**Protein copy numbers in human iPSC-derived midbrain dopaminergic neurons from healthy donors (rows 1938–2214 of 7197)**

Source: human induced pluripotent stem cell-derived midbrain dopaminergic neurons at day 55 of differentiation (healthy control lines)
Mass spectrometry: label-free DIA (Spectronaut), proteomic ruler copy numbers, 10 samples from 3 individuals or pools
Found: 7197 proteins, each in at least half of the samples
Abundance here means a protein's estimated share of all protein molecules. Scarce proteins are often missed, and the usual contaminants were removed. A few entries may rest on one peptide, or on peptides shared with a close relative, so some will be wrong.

C-terminal-binding protein 2 (CTBP2) [P56545] | 35 ppm
Myosin light chain 1/3, skeletal muscle isoform (MYL1) [P05976] | 35 ppm
Biogenesis of lysosome-related organelles complex 1 subunit 2 (BLOC1S2) [Q6QNY1] | 35 ppm
Protein phosphatase 1B (PPM1B) [O75688] | 34 ppm
Serine hydrolase BPHL (BPHL) [Q86WA6] | 34 ppm
BRO1 domain-containing protein BROX (BROX) [Q5VW32] | 34 ppm
AP-3 complex subunit mu-2 (AP3M2) [P53677] | 34 ppm
ATP-dependent 6-phosphofructokinase, platelet type (PFKP) [Q01813] | 34 ppm
Protein SEC13 homolog (SEC13) [P55735] | 34 ppm
Cullin-3 (CUL3) [Q13618] | 34 ppm
1-phosphatidylinositol 4,5-bisphosphate phosphodiesterase delta-1 (PLCD1) [P51178] | 34 ppm
Mitochondrial inner membrane m-AAA protease component AFG3L2 (AFG3L2) [Q9Y4W6] | 34 ppm
Stromal interaction molecule 1 (STIM1) [Q13586] | 34 ppm
Protein PRRC1 (PRRC1) [Q96M27] | 34 ppm
CDC42 small effector protein 2 (CDC42SE2) [Q9NRR3] | 34 ppm
Transcription elongation factor A protein-like 5 (TCEAL5) [Q5H9L2] | 34 ppm
Serine/arginine-rich splicing factor 11 (SRSF11) [Q05519] | 34 ppm
Mitochondrial Rho GTPase 1 (RHOT1) [Q8IXI2] | 34 ppm
Methylglutaconyl-CoA hydratase, mitochondrial (AUH) [Q13825] | 34 ppm
Coatomer subunit gamma-1 (COPG1) [Q9Y678] | 34 ppm
Galactosylgalactosylxylosylprotein 3-beta-glucuronosyltransferase 3 (B3GAT3) [O94766] | 34 ppm
Probable bifunctional dTTP/UTP pyrophosphatase/methyltransferase protein (ASMTL) [O95671] | 34 ppm
Transmembrane 9 superfamily member 3 (TM9SF3) [Q9HD45] | 34 ppm
Ena/VASP-like protein (EVL) [Q9UI08] | 34 ppm
Secretory carrier-associated membrane protein 1 (SCAMP1) [O15126] | 34 ppm
DCN1-like protein 1 (DCUN1D1) [Q96GG9] | 34 ppm
m7GpppX diphosphatase (DCPS) [Q96C86] | 34 ppm
Rab-like protein 3 (RABL3) [Q5HYI8] | 34 ppm
Immunoglobulin-binding protein 1 (IGBP1) [P78318] | 34 ppm
LanC-like protein 2 (LANCL2) [Q9NS86] | 34 ppm
Small ribosomal subunit protein uS15m (MRPS15) [P82914] | 34 ppm
Centrosomal protein of 41 kDa (CEP41) [Q9BYV8] | 34 ppm
Serine/arginine-rich splicing factor 5 (SRSF5) [Q13243] | 34 ppm
Large ribosomal subunit protein mL50 (MRPL50) [Q8N5N7] | 34 ppm
Ephrin type-A receptor 7 (EPHA7) [Q15375] | 34 ppm
Mitotic spindle assembly checkpoint protein MAD2A (MAD2L1) [Q13257] | 33 ppm
tRNA endonuclease ANKZF1 (ANKZF1) [Q9H8Y5] | 33 ppm
BET1-like protein (BET1L) [Q9NYM9] | 33 ppm
BLOC-1-related complex subunit 7 (BORCS7) [Q96B45] | 33 ppm
Ras-related protein Rab-9B (RAB9B) [Q9NP90] | 33 ppm
Mitochondrial-processing peptidase subunit alpha (PMPCA) [Q10713] | 33 ppm
Pre-mRNA-splicing factor SPF27 (BCAS2) [O75934] | 33 ppm
NudC domain-containing protein 1 (NUDCD1) [Q96RS6] | 33 ppm
ER membrane protein complex subunit 5 (MMGT1) [Q8N4V1] | 33 ppm
Dolichyl-phosphate beta-glucosyltransferase (ALG5) [Q9Y673] | 33 ppm
Ubiquitin/ISG15-conjugating enzyme E2 L6 (UBE2L6) [O14933] | 33 ppm
Cyclin-dependent kinase inhibitor 1B (CDKN1B) [P46527] | 33 ppm
Alpha-ketoglutarate-dependent dioxygenase FTO (FTO) [Q9C0B1] | 33 ppm
SURP and G-patch domain-containing protein 2 (SUGP2) [Q8IX01] | 33 ppm
Dolichyl-diphosphooligosaccharide--protein glycosyltransferase subunit 2 (RPN2) [P04844] | 33 ppm
Pyrroline-5-carboxylate reductase 2 (PYCR2) [Q96C36] | 33 ppm
Protein transport protein Sec61 subunit alpha isoform 1 (SEC61A1) [P61619] | 33 ppm
Isobutyryl-CoA dehydrogenase, mitochondrial (ACAD8) [Q9UKU7] | 33 ppm
3-keto-steroid reductase/17-beta-hydroxysteroid dehydrogenase 7 (HSD17B7) [P56937] | 33 ppm
Cell division cycle 5-like protein (CDC5L) [Q99459] | 33 ppm
Thioredoxin domain-containing protein 9 (TXNDC9) [O14530] | 33 ppm
Exopolyphosphatase PRUNE1 (PRUNE1) [Q86TP1] | 33 ppm
Golgi reassembly-stacking protein 2 (GORASP2) [Q9H8Y8] | 33 ppm
Diacylglycerol kinase epsilon (DGKE) [P52429] | 33 ppm
Cartilage-associated protein (CRTAP) [O75718] | 32 ppm
SWI/SNF-related matrix-associated actin-dependent regulator of chromatin subfamily B member 1 (SMARCB1) [Q12824] | 32 ppm
NIF3-like protein 1 (NIF3L1) [Q9GZT8] | 32 ppm
Cysteine and histidine-rich domain-containing protein 1 (CHORDC1) [Q9UHD1] | 32 ppm
Small VCP/p97-interacting protein (SVIP) [Q8NHG7] | 32 ppm
U4/U6.U5 small nuclear ribonucleoprotein 27 kDa protein (SNRNP27) [Q8WVK2] | 32 ppm
COMM domain-containing protein 2 (COMMD2) [Q86X83] | 32 ppm
Small ribosomal subunit protein uS14m (MRPS14) [O60783] | 32 ppm
DNA-directed RNA polymerases I and III subunit RPAC2 (POLR1D) [P0DPB6] | 32 ppm
Phosphatidylinositol-3-phosphatase SAC1 (SACM1L) [Q9NTJ5] | 32 ppm
3-hydroxyisobutyrate dehydrogenase, mitochondrial (HIBADH) [P31937] | 32 ppm
DnaJ homolog subfamily B member 6 (DNAJB6) [O75190] | 32 ppm
Heat shock 70 kDa protein 4L (HSPA4L) [O95757] | 32 ppm
Tumor protein D52 (TPD52) [P55327] | 32 ppm
RAC-alpha serine/threonine-protein kinase (AKT1) [P31749] | 32 ppm
Small ribosomal subunit protein bS6m (MRPS6) [P82932] | 32 ppm
Protein Shroom3 (SHROOM3) [Q8TF72] | 32 ppm
DnaJ homolog subfamily C member 7 (DNAJC7) [Q99615] | 32 ppm
Coiled-coil domain-containing protein 6 (CCDC6) [Q16204] | 32 ppm
WW domain-binding protein 11 (WBP11) [Q9Y2W2] | 32 ppm
BUB3-interacting and GLEBS motif-containing protein ZNF207 (ZNF207) [O43670] | 32 ppm
Cytosolic Fe-S cluster assembly factor NUBP1 (NUBP1) [P53384] | 32 ppm
Twinfilin-2 (TWF2) [Q6IBS0] | 32 ppm
Ubiquitin-like modifier-activating enzyme 6 (UBA6) [A0AVT1] | 32 ppm
CUGBP Elav-like family member 3 (CELF3) [Q5SZQ8] | 32 ppm
Tumor suppressor candidate 2 (TUSC2) [O75896] | 32 ppm
Peptidyl-prolyl cis-trans isomerase FKBP8 (FKBP8) [Q14318] | 32 ppm
AP-3 complex subunit mu-1 (AP3M1) [Q9Y2T2] | 32 ppm
Exosome complex component CSL4 (EXOSC1) [Q9Y3B2] | 32 ppm
Synaptophysin-like protein 1 (SYPL1) [Q16563] | 32 ppm
Small ribosomal subunit protein mS37 (CHCHD1) [Q96BP2] | 32 ppm
Thioredoxin-like protein 4A (TXNL4A) [P83876] | 32 ppm
Vang-like protein 2 (VANGL2) [Q9ULK5] | 32 ppm
Methyl-CpG-binding protein 2 (MECP2) [P51608] | 32 ppm
Galactose mutarotase (GALM) [Q96C23] | 32 ppm
Cytochrome c oxidase assembly protein COX19 (COX19) [Q49B96] | 32 ppm
Serine/threonine-protein phosphatase 2A 55 kDa regulatory subunit B alpha isoform (PPP2R2A) [P63151] | 32 ppm
Protein 4.1 (EPB41) [P11171] | 31 ppm
Mitochondrial carnitine/acylcarnitine carrier protein (SLC25A20) [O43772] | 31 ppm
Mitochondrial intermembrane space import and assembly protein 40 (CHCHD4) [Q8N4Q1] | 31 ppm
Nucleolar transcription factor 1 (UBTF) [P17480] | 31 ppm
Cytochrome c oxidase assembly protein COX20, mitochondrial (COX20) [Q5RI15] | 31 ppm
Tetraspanin-7 (TSPAN7) [P41732] | 31 ppm
Signal transducing adapter molecule 1 (STAM) [Q92783] | 31 ppm
sn-1-specific diacylglycerol lipase ABHD11 (ABHD11) [Q8NFV4] | 31 ppm
Large ribosomal subunit protein uL4m (MRPL4) [Q9BYD3] | 31 ppm
Large ribosomal subunit protein bL21m (MRPL21) [Q7Z2W9] | 31 ppm
Na(+)/H(+) exchange regulatory cofactor NHE-RF1 (NHERF1) [O14745] | 31 ppm
Necdin (NDN) [Q99608] | 31 ppm
Transmembrane protein 163 (TMEM163) [Q8TC26] | 31 ppm
Ribonucleoside-diphosphate reductase large subunit (RRM1) [P23921] | 31 ppm
Dipeptidyl peptidase 2 (DPP7) [Q9UHL4] | 31 ppm
Sorting nexin-4 (SNX4) [O95219] | 31 ppm
Polymerase delta-interacting protein 3 (POLDIP3) [Q9BY77] | 31 ppm
Propionyl-CoA carboxylase beta chain, mitochondrial (PCCB) [P05166] | 31 ppm
Histone-arginine methyltransferase CARM1 (CARM1) [Q86X55] | 31 ppm
Phosphatidylinositol 4-kinase alpha (PI4KA) [P42356] | 31 ppm
KH domain-containing, RNA-binding, signal transduction-associated protein 3 (KHDRBS3) [O75525] | 31 ppm
Ankyrin repeat and MYND domain-containing protein 2 (ANKMY2) [Q8IV38] | 31 ppm
Cytoplasmic protein NCK2 (NCK2) [O43639] | 31 ppm
Nuclear cap-binding protein subunit 1 (NCBP1) [Q09161] | 31 ppm
Valine--tRNA ligase (VARS1) [P26640] | 31 ppm
Acyl-coenzyme A thioesterase 1 (ACOT1) [Q86TX2] | 31 ppm
Glutamine amidotransferase-like class 1 domain-containing protein 1 (GATD1) [Q8NB37] | 31 ppm
Myeloid-associated differentiation marker (MYADM) [Q96S97] | 31 ppm
Large ribosomal subunit protein bL27m (MRPL27) [Q9P0M9] | 31 ppm
DAZ-associated protein 1 (DAZAP1) [Q96EP5] | 31 ppm
Nck-associated protein 1 (NCKAP1) [Q9Y2A7] | 31 ppm
Phospholipid phosphatase-related protein type 1 (PLPPR1) [Q8TBJ4] | 31 ppm
Interferon regulatory factor 2-binding protein 2 (IRF2BP2) [Q7Z5L9] | 31 ppm
Ras-related protein Rap-2b (RAP2B) [P61225] | 31 ppm
Mitochondrial import inner membrane translocase subunit Tim17-B (TIMM17B) [O60830] | 31 ppm
Phosducin-like protein (PDCL) [Q13371] | 31 ppm
Isoleucine--tRNA ligase, mitochondrial (IARS2) [Q9NSE4] | 31 ppm
ORM1-like protein 1 (ORMDL1) [Q9P0S3] | 31 ppm
Protein FAM168A (FAM168A) [Q92567] | 31 ppm
FAS-associated death domain protein (FADD) [Q13158] | 31 ppm
Tripartite motif-containing protein 2 (TRIM2) [Q9C040] | 30 ppm
Peroxisomal membrane protein 11B (PEX11B) [O96011] | 30 ppm
Fumarylacetoacetase (FAH) [P16930] | 30 ppm
Large ribosomal subunit protein mL48 (MRPL48) [Q96GC5] | 30 ppm
Mitogen-activated protein kinase kinase kinase kinase 4 (MAP4K4) [O95819] | 30 ppm
KH domain-containing, RNA-binding, signal transduction-associated protein 2 (KHDRBS2) [Q5VWX1] | 30 ppm
PAX3- and PAX7-binding protein 1 (PAXBP1) [Q9Y5B6] | 30 ppm
EKC/KEOPS complex subunit TP53RK (TP53RK) [Q96S44] | 30 ppm
RNA-binding protein Nova-2 (NOVA2) [Q9UNW9] | 30 ppm
CYFIP-related Rac1 interactor B (CYRIB) [Q9NUQ9] | 30 ppm
Kelch repeat and BTB domain-containing protein 11 (KBTBD11) [O94819] | 30 ppm
AH receptor-interacting protein (AIP) [O00170] | 30 ppm
Protein deacetylase HDAC6 (HDAC6) [Q9UBN7] | 30 ppm
COP9 signalosome complex subunit 7a (COPS7A) [Q9UBW8] | 30 ppm
Splicing regulatory glutamine/lysine-rich protein 1 (SREK1) [Q8WXA9] | 30 ppm
Eukaryotic translation initiation factor 4 gamma 2 (EIF4G2) [P78344] | 30 ppm
Retinol dehydrogenase 14 (RDH14) [Q9HBH5] | 30 ppm
Thiopurine S-methyltransferase (TPMT) [P51580] | 30 ppm
ER membrane protein complex subunit 2 (EMC2) [Q15006] | 30 ppm
Ras-related protein Rab-12 (RAB12) [Q6IQ22] | 30 ppm
Coatomer subunit epsilon (COPE) [O14579] | 30 ppm
E3 UFM1-protein ligase 1 (UFL1) [O94874] | 30 ppm
Aldehyde dehydrogenase family 3 member A2 (ALDH3A2) [P51648] | 30 ppm
ADP-ribosylation factor-like protein 5B (ARL5B) [Q96KC2] | 30 ppm
Death domain-containing protein CRADD (CRADD) [P78560] | 30 ppm
Vesicle transport through interaction with t-SNAREs homolog 1B (VTI1B) [Q9UEU0] | 30 ppm
UBX domain-containing protein 6 (UBXN6) [Q9BZV1] | 30 ppm
Netrin-1 (NTN1) [O95631] | 30 ppm
CXXC-type zinc finger protein 4 (CXXC4) [Q9H2H0] | 30 ppm
Importin subunit alpha-6 (KPNA5) [O15131] | 30 ppm
Plastin-3 (PLS3) [P13797] | 30 ppm
Proteasome assembly chaperone 3 (PSMG3) [Q9BT73] | 30 ppm
2-oxoisovalerate dehydrogenase subunit beta, mitochondrial (BCKDHB) [P21953] | 30 ppm
Galectin-3-binding protein (LGALS3BP) [Q08380] | 30 ppm
Lysosomal acid glucosylceramidase (GBA1) [P04062] | 30 ppm
Nucleoporin Nup37 (NUP37) [Q8NFH4] | 30 ppm
Cysteine--tRNA ligase, cytoplasmic (CARS1) [P49589] | 30 ppm
Lon protease homolog, mitochondrial (LONP1) [P36776] | 30 ppm
Golgin subfamily A member 7 (GOLGA7) [Q7Z5G4] | 30 ppm
Mitochondrial import receptor subunit TOM34 (TOMM34) [Q15785] | 30 ppm
Ubiquitin-conjugating enzyme E2 R1 (CDC34) [P49427] | 30 ppm
RNA polymerase II subunit A C-terminal domain phosphatase SSU72 (SSU72) [Q9NP77] | 30 ppm
Small ribosomal subunit protein mS22 (MRPS22) [P82650] | 30 ppm
Vacuolar ATPase assembly protein VMA22 (VMA22) [Q96NT0] | 30 ppm
U6 snRNA-associated Sm-like protein LSm4 (LSM4) [Q9Y4Z0] | 30 ppm
Exosome complex component RRP4 (EXOSC2) [Q13868] | 30 ppm
Kynurenine--oxoglutarate transaminase 3 (KYAT3) [Q6YP21] | 30 ppm
PHD finger protein 10 (PHF10) [Q8WUB8] | 30 ppm
B-cell CLL/lymphoma 7 protein family member C (BCL7C) [Q8WUZ0] | 30 ppm
Clathrin coat assembly protein AP180 (SNAP91) [O60641] | 30 ppm
Transmembrane protein 9B (TMEM9B) [Q9NQ34] | 30 ppm
Opioid-binding protein/cell adhesion molecule (OPCML) [Q14982] | 29 ppm
Abl interactor 1 (ABI1) [Q8IZP0] | 29 ppm
CDK5 regulatory subunit-associated protein 3 (CDK5RAP3) [Q96JB5] | 29 ppm
General vesicular transport factor p115 (USO1) [O60763] | 29 ppm
Thioredoxin reductase-like selenoprotein T (SELENOT) [P62341] | 29 ppm
Mitochondrial import inner membrane translocase subunit Tim9 (TIMM9) [Q9Y5J7] | 29 ppm
Pre-mRNA-processing factor 6 (PRPF6) [O94906] | 29 ppm
Protein FAM177A1 (FAM177A1) [Q8N128] | 29 ppm
CD99 antigen-like protein 2 (CD99L2) [Q8TCZ2] | 29 ppm
Stromal cell-derived factor 2 (SDF2) [Q99470] | 29 ppm
FACT complex subunit SPT16 (SUPT16H) [Q9Y5B9] | 29 ppm
Tubulin gamma-1 chain (TUBG1) [P23258] | 29 ppm
LIM and senescent cell antigen-like-containing domain protein 1 (LIMS1) [P48059] | 29 ppm
SWI/SNF-related matrix-associated actin-dependent regulator of chromatin subfamily D member 3 (SMARCD3) [Q6STE5] | 29 ppm
Lipid droplet assembly factor 1 (LDAF1) [Q96B96] | 29 ppm
Metaxin-1 (MTX1) [Q13505] | 29 ppm
Ran-binding protein 3 (RANBP3) [Q9H6Z4] | 29 ppm
FSD1-like protein (FSD1L) [Q9BXM9] | 29 ppm
Ribonucleoside-diphosphate reductase subunit M2 B (RRM2B) [Q7LG56] | 29 ppm
Arpin (ARPIN) [Q7Z6K5] | 29 ppm
Musculoskeletal embryonic nuclear protein 1 (MUSTN1) [Q8IVN3] | 29 ppm
Hepatocyte growth factor-regulated tyrosine kinase substrate (HGS) [O14964] | 29 ppm
Large ribosomal subunit protein mL40 (MRPL40) [Q9NQ50] | 29 ppm
COMM domain-containing protein 9 (COMMD9) [Q9P000] | 29 ppm
Probable ATP-dependent RNA helicase DDX23 (DDX23) [Q9BUQ8] | 29 ppm
Ras-related protein R-Ras (RRAS) [P10301] | 29 ppm
U4/U6 small nuclear ribonucleoprotein Prp4 (PRPF4) [O43172] | 29 ppm
Nucleolysin TIAR (TIAL1) [Q01085] | 29 ppm
Protein transport protein Sec24C (SEC24C) [P53992] | 29 ppm
Oxygen-dependent coproporphyrinogen-III oxidase, mitochondrial (CPOX) [P36551] | 29 ppm
Protein O-glucosyltransferase 1 (POGLUT1) [Q8NBL1] | 29 ppm
DnaJ homolog subfamily C member 9 (DNAJC9) [Q8WXX5] | 29 ppm
ADP-ribosylation factor-like protein 15 (ARL15) [Q9NXU5] | 29 ppm
GMP reductase 2 (GMPR2) [Q9P2T1] | 29 ppm
Oxysterol-binding protein 1 (OSBP) [P22059] | 29 ppm
E3 ubiquitin-protein ligase RNF114 (RNF114) [Q9Y508] | 29 ppm
Spindlin-1 (SPIN1) [Q9Y657] | 29 ppm
Small ribosomal subunit protein uS3m (MRPS24) [Q96EL2] | 28 ppm
Small ribosomal subunit protein mS26 (MRPS26) [Q9BYN8] | 28 ppm
Trafficking protein particle complex subunit 2-like protein (TRAPPC2L) [Q9UL33] | 28 ppm
DNA-directed RNA polymerases I, II, and III subunit RPABC3 (POLR2H) [P52434] | 28 ppm
COX assembly mitochondrial protein homolog (CMC1) [Q7Z7K0] | 28 ppm
Conserved oligomeric Golgi complex subunit 6 (COG6) [Q9Y2V7] | 28 ppm
Microtubule-associated protein RP/EB family member 2 (MAPRE2) [Q15555] | 28 ppm
CUGBP Elav-like family member 6 (CELF6) [Q96J87] | 28 ppm
Deoxycytidylate deaminase (DCTD) [P32321] | 28 ppm
Importin subunit alpha-4 (KPNA3) [O00505] | 28 ppm
Ubiquitin-conjugating enzyme E2 H (UBE2H) [P62256] | 28 ppm
Large ribosomal subunit protein uL15m (MRPL15) [Q9P015] | 28 ppm
RNA-binding protein 25 (RBM25) [P49756] | 28 ppm
Cytosolic iron-sulfur assembly component 2B (CIAO2B) [Q9Y3D0] | 28 ppm
Eukaryotic translation initiation factor 3 subunit G (EIF3G) [O75821] | 28 ppm
Cyclic AMP-responsive element-binding protein 1 (CREB1) [P16220] | 28 ppm
2-oxoglutarate dehydrogenase complex component E1 (OGDH) [Q02218] | 28 ppm
Renin receptor (ATP6AP2) [O75787] | 28 ppm
NADH dehydrogenase [ubiquinone] 1 alpha subcomplex subunit 3 (NDUFA3) [O95167] | 28 ppm
Importin subunit alpha-5 (KPNA1) [P52294] | 28 ppm
Phosphomannomutase 2 (PMM2) [O15305] | 28 ppm
UPF0729 protein C18orf32 (C18orf32) [Q8TCD1] | 28 ppm
Large ribosomal subunit protein mL46 (MRPL46) [Q9H2W6] | 28 ppm
Transcription elongation regulator 1 (TCERG1) [O14776] | 28 ppm
PHD finger protein 6 (PHF6) [Q8IWS0] | 28 ppm
TBC1 domain family member 13 (TBC1D13) [Q9NVG8] | 28 ppm
Microtubule-associated protein 1S (MAP1S) [Q66K74] | 28 ppm
Large ribosomal subunit protein mL55 (MRPL55) [Q7Z7F7] | 28 ppm
Cotranscriptional regulator ARB2A (ARB2A) [Q8WUF8] | 28 ppm
Small ribosomal subunit protein uS2m (MRPS2) [Q9Y399] | 28 ppm
NAD(P)H dehydrogenase [quinone] 1 (NQO1) [P15559] | 28 ppm
Protein phosphatase 1G (PPM1G) [O15355] | 28 ppm
Tetratricopeptide repeat protein 5 (TTC5) [Q8N0Z6] | 28 ppm
Protein LSM14 homolog A (LSM14A) [Q8ND56] | 28 ppm
Quinone oxidoreductase PIG3 (TP53I3) [Q53FA7] | 28 ppm
LYR motif-containing protein 1 (LYRM1) [O43325] | 28 ppm
Haloacid dehalogenase-like hydrolase domain-containing protein 3 (HDHD3) [Q9BSH5] | 28 ppm
Syndecan-2 (SDC2) [P34741] | 28 ppm
Asparagine synthetase [glutamine-hydrolyzing] (ASNS) [P08243] | 27 ppm
Sorting nexin-2 (SNX2) [O60749] | 27 ppm
PDZ and LIM domain protein 5 (PDLIM5) [Q96HC4] | 27 ppm
Calcium/calmodulin-dependent protein kinase type II subunit alpha (CAMK2A) [Q9UQM7] | 27 ppm
Acyl-coenzyme A diphosphatase FITM2 (FITM2) [Q8N6M3] | 27 ppm
KIF-binding protein (KIFBP) [Q96EK5] | 27 ppm
Chromatin modification-related protein MEAF6 (MEAF6) [Q9HAF1] | 27 ppm
Catenin delta-1 (CTNND1) [O60716] | 27 ppm
Carboxypeptidase E (CPE) [P16870] | 27 ppm
Mitochondrial import inner membrane translocase subunit TIM50 (TIMM50) [Q3ZCQ8] | 27 ppm
Golgi SNAP receptor complex member 1 (GOSR1) [O95249] | 27 ppm
Poly(rC)-binding protein 4 (PCBP4) [P57723] | 27 ppm
Serum paraoxonase/arylesterase 2 (PON2) [Q15165] | 27 ppm
Tyrosine-protein kinase Fyn (FYN) [P06241] | 27 ppm
Casein kinase II subunit alpha' (CSNK2A2) [P19784] | 27 ppm